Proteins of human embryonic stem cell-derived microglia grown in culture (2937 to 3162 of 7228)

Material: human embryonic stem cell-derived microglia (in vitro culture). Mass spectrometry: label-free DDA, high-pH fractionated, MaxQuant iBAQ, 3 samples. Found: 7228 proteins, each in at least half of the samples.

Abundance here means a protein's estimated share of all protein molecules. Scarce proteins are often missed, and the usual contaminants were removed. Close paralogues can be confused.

| Symbol | Protein | Amount (ppm) | Detected in |
| --- | --- | --- | --- |
| OTULIN | Ubiquitin thioesterase otulin | 20 | 3/3 |
| LANCL1 | Glutathione S-transferase LANCL1 | 20 | 3/3 |
| PRPF40A | Pre-mRNA-processing factor 40 homolog A | 20 | 3/3 |
| BANF1 | Barrier-to-autointegration factor | 20 | 3/3 |
| BLOC1S1 | Biogenesis of lysosome-related organelles complex 1 subunit 1 | 20 | 3/3 |
| PPP1R14C | Protein phosphatase 1 regulatory subunit 14C | 20 | 3/3 |
| CNPY4 | Protein canopy homolog 4 | 20 | 3/3 |
| PPP1R12C | Protein phosphatase 1 regulatory subunit 12C | 20 | 3/3 |
| CLPP | ATP-dependent Clp protease proteolytic subunit, mitochondrial | 20 | 3/3 |
| MOB3A | MOB kinase activator 3A | 20 | 3/3 |
| TMEM87B | Transmembrane protein 87B | 20 | 3/3 |
| PON2 | Serum paraoxonase/arylesterase 2 | 20 | 3/3 |
| SEPTIN8 | Septin-8 | 20 | 3/3 |
| IFNGR1 | Interferon gamma receptor 1 | 20 | 3/3 |
| MECP2 | Methyl-CpG-binding protein 2 | 20 | 3/3 |
| IL18R1 | Interleukin-18 receptor 1 | 20 | 3/3 |
| GOPC | Golgi-associated PDZ and coiled-coil motif-containing protein | 20 | 3/3 |
| CLIP2 | CAP-Gly domain-containing linker protein 2 | 20 | 3/3 |
| LARP1 | La-related protein 1 | 20 | 3/3 |
| ABCB7 | Iron-sulfur clusters transporter ABCB7, mitochondrial | 20 | 3/3 |
| OPLAH | 5-oxoprolinase | 20 | 3/3 |
| OSGEP | tRNA N6-adenosine threonylcarbamoyltransferase | 20 | 3/3 |
| GTF2B | Transcription initiation factor IIB | 20 | 3/3 |
| MOB2 | MOB kinase activator 2 | 20 | 3/3 |
| MRPL40 | Large ribosomal subunit protein mL40 | 20 | 3/3 |
| IFIT2 | Interferon-induced protein with tetratricopeptide repeats 2 | 20 | 2/3 |
| NUP98 | Nuclear pore complex protein Nup98-Nup96 | 20 | 3/3 |
| TBC1D10B | TBC1 domain family member 10B | 20 | 3/3 |
| HNRNPLL | Heterogeneous nuclear ribonucleoprotein L-like | 20 | 3/3 |
| BLOC1S4 | Biogenesis of lysosome-related organelles complex 1 subunit 4 | 20 | 3/3 |
| NFS1 | Cysteine desulfurase | 20 | 3/3 |
| RABL6 | Rab-like protein 6 | 20 | 3/3 |
| SPARC | SPARC | 20 | 3/3 |
| NPEPL1 | Probable aminopeptidase NPEPL1 | 20 | 3/3 |
| VMA12 | Vacuolar ATPase assembly protein VMA12 | 20 | 3/3 |
| TMEM41B | Transmembrane protein 41B | 20 | 3/3 |
| CKMT1A | Creatine kinase U-type, mitochondrial | 20 | 2/3 |
| UBE3A | Ubiquitin-protein ligase E3A | 20 | 3/3 |
| OTUD6B | Deubiquitinase OTUD6B | 20 | 3/3 |
| SLC33A1 | Acetyl-coenzyme A transporter 1 | 20 | 3/3 |
| ATG4B | Cysteine protease ATG4B | 20 | 3/3 |
| TACC1 | Transforming acidic coiled-coil-containing protein 1 | 20 | 3/3 |
| TUBGCP3 | Gamma-tubulin complex component 3 | 20 | 3/3 |
| PRKAB1 | 5'-AMP-activated protein kinase subunit beta-1 | 20 | 3/3 |
| SLC44A2 | Choline transporter-like protein 2 | 20 | 3/3 |
| ADAM9 | Disintegrin and metalloproteinase domain-containing protein 9 | 20 | 3/3 |
| VPS37A | Vacuolar protein sorting-associated protein 37A | 20 | 3/3 |
| AAMP | Angio-associated migratory cell protein | 20 | 3/3 |
| NDRG1 | Protein NDRG1 | 20 | 3/3 |
| TRNT1 | CCA tRNA nucleotidyltransferase 1, mitochondrial | 20 | 3/3 |
| MMAB | Corrinoid adenosyltransferase MMAB | 20 | 3/3 |
| THUMPD1 | THUMP domain-containing protein 1 | 20 | 3/3 |
| LRSAM1 | E3 ubiquitin-protein ligase LRSAM1 | 20 | 3/3 |
| SDF4 | 45 kDa calcium-binding protein | 19 | 3/3 |
| ITFG1 | T-cell immunomodulatory protein | 19 | 3/3 |
| ARHGEF7 | Rho guanine nucleotide exchange factor 7 | 19 | 3/3 |
| KRAS | GTPase KRas | 19 | 3/3 |
| MTREX | Exosome RNA helicase MTR4 | 19 | 3/3 |
| PLD4 | 5'-3' exonuclease PLD4 | 19 | 3/3 |
| VPS53 | Vacuolar protein sorting-associated protein 53 homolog | 19 | 3/3 |
| ITPR2 | Inositol 1,4,5-trisphosphate-gated calcium channel ITPR2 | 19 | 3/3 |
| RGS19 | Regulator of G-protein signaling 19 | 19 | 3/3 |
| GSTM3 | Glutathione S-transferase Mu 3 | 19 | 3/3 |
| RAD50 | DNA repair protein RAD50 | 19 | 3/3 |
| NRBF2 | Nuclear receptor-binding factor 2 | 19 | 3/3 |
| DDX18 | ATP-dependent RNA helicase DDX18 | 19 | 3/3 |
| EXOSC2 | Exosome complex component RRP4 | 19 | 3/3 |
| NT5DC2 | 5'-nucleotidase domain-containing protein 2 | 19 | 3/3 |
| TIMM29 | Mitochondrial import inner membrane translocase subunit Tim29 | 19 | 3/3 |
| GPD1L | Glycerol-3-phosphate dehydrogenase 1-like protein | 19 | 3/3 |
| RCN3 | Reticulocalbin-3 | 19 | 3/3 |
| PIK3R1 | Phosphatidylinositol 3-kinase regulatory subunit alpha | 19 | 3/3 |
| ATP2B1 | Plasma membrane calcium-transporting ATPase 1 | 19 | 3/3 |
| NUP85 | Nuclear pore complex protein Nup85 | 19 | 3/3 |
| DUT | Deoxyuridine 5'-triphosphate nucleotidohydrolase, mitochondrial | 19 | 3/3 |
| FAM98B | Protein FAM98B | 19 | 3/3 |
| USP10 | Ubiquitin carboxyl-terminal hydrolase 10 | 19 | 3/3 |
| LRCH4 | Leucine-rich repeat and calponin homology domain-containing protein 4 | 19 | 3/3 |
| GET4 | Golgi to ER traffic protein 4 homolog | 19 | 3/3 |
| GAL3ST4 | Galactose-3-O-sulfotransferase 4 | 19 | 3/3 |
| TMEM179B | Transmembrane protein 179B | 19 | 3/3 |
| TUSC2 | Tumor suppressor candidate 2 | 19 | 3/3 |
| RIPK1 | Receptor-interacting serine/threonine-protein kinase 1 | 19 | 3/3 |
| ADPRH | ADP-ribosylhydrolase ARH1 | 19 | 3/3 |
| PIGS | GPI-anchor transamidase component PIGS | 19 | 3/3 |
| TMED5 | Transmembrane emp24 domain-containing protein 5 | 19 | 3/3 |
| PSIP1 | PC4 and SFRS1-interacting protein | 19 | 3/3 |
| BPHL | Serine hydrolase BPHL | 19 | 3/3 |
| CFI | Complement factor I | 19 | 3/3 |
| FADS2 | Acyl-CoA 6-desaturase | 19 | 3/3 |
| AGL | Glycogen debranching enzyme | 19 | 3/3 |
| LSM14A | Protein LSM14 homolog A | 19 | 3/3 |
| SRA1 | Steroid receptor RNA activator 1 | 19 | 3/3 |
| PTPN9 | Tyrosine-protein phosphatase non-receptor type 9 | 19 | 3/3 |
| CCDC51 | Mitochondrial potassium channel | 19 | 3/3 |
| BCAT2 | Branched-chain-amino-acid aminotransferase, mitochondrial | 19 | 3/3 |
| PELO | Protein pelota homolog | 19 | 3/3 |
| MRPL22 | Large ribosomal subunit protein uL22m | 19 | 3/3 |
| CPQ | Carboxypeptidase Q | 19 | 3/3 |
| ARHGEF6 | Rho guanine nucleotide exchange factor 6 | 19 | 3/3 |
| TIMM9 | Mitochondrial import inner membrane translocase subunit Tim9 | 19 | 3/3 |
| UBE2V2 | Ubiquitin-conjugating enzyme E2 variant 2 | 19 | 3/3 |
| ADO | 2-aminoethanethiol dioxygenase | 19 | 3/3 |
| GRAMD4 | GRAM domain-containing protein 4 | 19 | 3/3 |
| CBL | E3 ubiquitin-protein ligase CBL | 19 | 3/3 |
| FCHO2 | F-BAR domain only protein 2 | 19 | 3/3 |
| GFER | FAD-linked sulfhydryl oxidase ALR | 19 | 3/3 |
| UBQLN4 | Ubiquilin-4 | 19 | 3/3 |
| YPEL5 | Protein yippee-like 5 | 19 | 3/3 |
| BLTP3A | Bridge-like lipid transfer protein family member 3A | 19 | 3/3 |
| PSMG2 | Proteasome assembly chaperone 2 | 19 | 3/3 |
| NUP88 | Nuclear pore complex protein Nup88 | 19 | 3/3 |
| BAG3 | BAG family molecular chaperone regulator 3 | 19 | 3/3 |
| NSA2 | Ribosome biogenesis protein NSA2 homolog | 19 | 3/3 |
| MRPS18A | Large ribosomal subunit protein mL66 | 19 | 3/3 |
| VPS28 | Vacuolar protein sorting-associated protein 28 homolog | 19 | 3/3 |
| NUP214 | Nuclear pore complex protein Nup214 | 18 | 3/3 |
| MOB4 | MOB-like protein phocein | 18 | 3/3 |
| EEPD1 | Endonuclease/exonuclease/phosphatase family domain-containing protein 1 | 18 | 3/3 |
| TIA1 | Cytotoxic granule associated RNA binding protein TIA1 | 18 | 3/3 |
| RPL7L1 | Ribosomal protein uL30-like | 18 | 3/3 |
| DIP2B | Disco-interacting protein 2 homolog B | 18 | 3/3 |
| SEC61G | Protein transport protein Sec61 subunit gamma | 18 | 3/3 |
| HSP90AB4P | Putative heat shock protein HSP 90-beta 4 | 18 | 3/3 |
| MIEN1 | Migration and invasion enhancer 1 | 18 | 3/3 |
| MRPL27 | Large ribosomal subunit protein bL27m | 18 | 3/3 |
| F8A1 | 40-kDa huntingtin-associated protein | 18 | 3/3 |
| SMIM13 | Small integral membrane protein 13 | 18 | 3/3 |
| PSAT1 | Phosphoserine aminotransferase | 18 | 3/3 |
| PBXIP1 | Pre-B-cell leukemia transcription factor-interacting protein 1 | 18 | 3/3 |
| ARIH1 | E3 ubiquitin-protein ligase ARIH1 | 18 | 3/3 |
| PARP12 | Protein mono-ADP-ribosyltransferase PARP12 | 18 | 3/3 |
| COL6A1 | Collagen alpha-1(VI) chain | 18 | 3/3 |
| VRK1 | Serine/threonine-protein kinase VRK1 | 18 | 3/3 |
| MRPL9 | Large ribosomal subunit protein bL9m | 18 | 3/3 |
| TMEM128 | Transmembrane protein 128 | 18 | 3/3 |
| FN3K | Fructosamine-3-kinase | 18 | 3/3 |
| CISD3 | CDGSH iron-sulfur domain-containing protein 3, mitochondrial | 18 | 2/3 |
| TMEM104 | Transmembrane protein 104 | 18 | 3/3 |
| PTPRO | Receptor-type tyrosine-protein phosphatase O | 18 | 3/3 |
| ATE1 | Arginyl-tRNA--protein transferase 1 | 18 | 3/3 |
| MRTO4 | mRNA turnover protein 4 homolog | 18 | 3/3 |
| SLC35E1 | Solute carrier family 35 member E1 | 18 | 3/3 |
| OTULINL | Inactive ubiquitin thioesterase OTULINL | 18 | 3/3 |
| VWA8 | von Willebrand factor A domain-containing protein 8 | 18 | 3/3 |
| NLRC4 | NLR family CARD domain-containing protein 4 | 18 | 3/3 |
| ZFAND6 | AN1-type zinc finger protein 6 | 18 | 3/3 |
| CYB561A3 | Lysosomal membrane ascorbate-dependent ferrireductase CYB561A3 | 18 | 3/3 |
| ATPAF2 | ATP synthase mitochondrial F1 complex assembly factor 2 | 18 | 3/3 |
| GSK3A | Glycogen synthase kinase-3 alpha | 18 | 3/3 |
| MRPL3 | Large ribosomal subunit protein uL3m | 18 | 3/3 |
| P2RX7 | P2X purinoceptor 7 | 18 | 3/3 |
| TCEAL3 | Transcription elongation factor A protein-like 3 | 18 | 3/3 |
| TRIP13 | Pachytene checkpoint protein 2 homolog | 18 | 3/3 |
| TAP1 | Antigen peptide transporter 1 | 18 | 3/3 |
| AIDA | Axin interactor, dorsalization-associated protein | 18 | 3/3 |
| GPAT3 | Glycerol-3-phosphate acyltransferase 3 | 18 | 3/3 |
| EFL1 | Elongation factor-like GTPase 1 | 18 | 3/3 |
| DNLZ | DNL-type zinc finger protein | 18 | 3/3 |
| SLC27A4 | Long-chain fatty acid transport protein 4 | 18 | 3/3 |
| PPP2CA | Serine/threonine-protein phosphatase 2A catalytic subunit alpha isoform | 18 | 3/3 |
| MMS19 | MMS19 nucleotide excision repair protein homolog | 18 | 3/3 |
| LANCL2 | LanC-like protein 2 | 18 | 3/3 |
| DBT | Lipoamide acyltransferase component of branched-chain alpha-keto acid dehydrogenase complex, mitochondrial | 18 | 3/3 |
| SHOC2 | Leucine-rich repeat protein SHOC-2 | 18 | 3/3 |
| PIK3CD | Phosphatidylinositol 4,5-bisphosphate 3-kinase catalytic subunit delta isoform | 18 | 3/3 |
| CYP1B1 | Cytochrome P450 1B1 | 18 | 3/3 |
| GALNT7 | N-acetylgalactosaminyltransferase 7 | 18 | 3/3 |
| SDHD | Succinate dehydrogenase [ubiquinone] cytochrome b small subunit, mitochondrial | 18 | 3/3 |
| HOOK3 | Protein Hook homolog 3 | 18 | 3/3 |
| ASPSCR1 | Tether containing UBX domain for GLUT4 | 18 | 3/3 |
| TMEM41A | Transmembrane protein 41A | 18 | 3/3 |
| PCYT2 | Ethanolamine-phosphate cytidylyltransferase | 18 | 3/3 |
| MRPL18 | Large ribosomal subunit protein uL18m | 18 | 3/3 |
| HGSNAT | Heparan-alpha-glucosaminide N-acetyltransferase | 18 | 3/3 |
| BST2 | Bone marrow stromal antigen 2 | 18 | 3/3 |
| RABGGTB | Geranylgeranyl transferase type-2 subunit beta | 18 | 3/3 |
| CUL3 | Cullin-3 | 18 | 3/3 |
| OXR1 | Oxidation resistance protein 1 | 18 | 3/3 |
| POLE3 | DNA polymerase epsilon subunit 3 | 18 | 3/3 |
| RAPH1 | Ras-associated and pleckstrin homology domains-containing protein 1 | 18 | 3/3 |
| PRKRA | Interferon-inducible double-stranded RNA-dependent protein kinase activator A | 18 | 3/3 |
| HDGFL2 | Hepatoma-derived growth factor-related protein 2 | 18 | 3/3 |
| TRABD | TraB domain-containing protein | 18 | 3/3 |
| PIP5K1C | Phosphatidylinositol 4-phosphate 5-kinase type-1 gamma | 18 | 3/3 |
| OSTM1 | Osteopetrosis-associated transmembrane protein 1 | 18 | 3/3 |
| MAP4K4 | Mitogen-activated protein kinase kinase kinase kinase 4 | 18 | 3/3 |
| NUP205 | Nuclear pore complex protein Nup205 | 18 | 3/3 |
| ELMOD2 | ELMO domain-containing protein 2 | 18 | 3/3 |
| XPOT | Exportin-T | 18 | 3/3 |
| CIB1 | Calcium and integrin-binding protein 1 | 18 | 3/3 |
| PRPF31 | U4/U6 small nuclear ribonucleoprotein Prp31 | 18 | 3/3 |
| C2 | Complement C2 | 18 | 3/3 |
| PLS3 | Plastin-3 | 18 | 3/3 |
| TAB1 | TGF-beta-activated kinase 1 and MAP3K7-binding protein 1 | 18 | 3/3 |
| PDK3 | [Pyruvate dehydrogenase (acetyl-transferring)] kinase isozyme 3, mitochondrial | 18 | 3/3 |
| NCOA5 | Nuclear receptor coactivator 5 | 18 | 3/3 |
| THOC6 | THO complex subunit 6 | 18 | 3/3 |
| PLD1 | Phospholipase D1 | 18 | 3/3 |
| BCCIP | BRCA2 and CDKN1A-interacting protein | 18 | 3/3 |
| SHMT1 | Serine hydroxymethyltransferase, cytosolic | 17 | 3/3 |
| ERLEC1 | Endoplasmic reticulum lectin 1 | 17 | 3/3 |
| OGFRL1 | Opioid growth factor receptor-like protein 1 | 17 | 3/3 |
| FCGBP | IgGFc-binding protein | 17 | 3/3 |
| PELP1 | Proline-, glutamic acid- and leucine-rich protein 1 | 17 | 3/3 |
| NAXD | ATP-dependent (S)-NAD(P)H-hydrate dehydratase | 17 | 3/3 |
| TRIQK | Triple QxxK/R motif-containing protein | 17 | 2/3 |
| ASF1A | Histone chaperone ASF1A | 17 | 3/3 |
| CYRIA | CYFIP-related Rac1 interactor A | 17 | 3/3 |
| SLTM | SAFB-like transcription modulator | 17 | 3/3 |
| MRPL55 | Large ribosomal subunit protein mL55 | 17 | 3/3 |
| PFAS | Phosphoribosylformylglycinamidine synthase | 17 | 3/3 |
| TCOF1 | Treacle protein | 17 | 3/3 |
| MIA2 | Melanoma inhibitory activity protein 2 | 17 | 3/3 |
| NTAN1 | Protein N-terminal asparagine amidohydrolase | 17 | 3/3 |
| CLSTN1 | Calsyntenin-1 | 17 | 3/3 |
| TRIP4 | Activating signal cointegrator 1 | 17 | 3/3 |
| MRPS15 | Small ribosomal subunit protein uS15m | 17 | 3/3 |
| CPSF3 | Cleavage and polyadenylation specificity factor subunit 3 | 17 | 3/3 |
| MTIF2 | Translation initiation factor IF-2, mitochondrial | 17 | 3/3 |
| ZNF326 | DBIRD complex subunit ZNF326 | 17 | 3/3 |
| AP1S1 | AP-1 complex subunit sigma-1A | 17 | 3/3 |
| MRPL42 | Large ribosomal subunit protein mL42 | 17 | 3/3 |
| HUWE1 | E3 ubiquitin-protein ligase HUWE1 | 17 | 3/3 |
| ARMCX3 | Armadillo repeat-containing X-linked protein 3 | 17 | 3/3 |
| GOLGA3 | Golgin subfamily A member 3 | 17 | 3/3 |